**Bos taurus GNPTG N-acetylglucosamine-1-phosphotransferase subunit gamma [Q58CS8]**

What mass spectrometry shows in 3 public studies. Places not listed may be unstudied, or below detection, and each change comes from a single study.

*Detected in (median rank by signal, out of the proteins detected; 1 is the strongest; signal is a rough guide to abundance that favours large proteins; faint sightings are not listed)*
sperm  #1400 of 2500 (1 study)
anterior pituitary  #2400 of 3800 (1 study)

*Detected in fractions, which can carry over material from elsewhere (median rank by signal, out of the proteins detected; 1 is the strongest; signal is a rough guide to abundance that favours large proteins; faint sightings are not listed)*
fetal bovine serum, small extracellular vesicles  #160 of 800 (1 study)

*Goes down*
heat inactivation after EV depletion vs heat inactivation before EV depletion, in small extracellular vesicles isolated by ultracentrifugation from foetal bovine serum: 1.8× (n=3)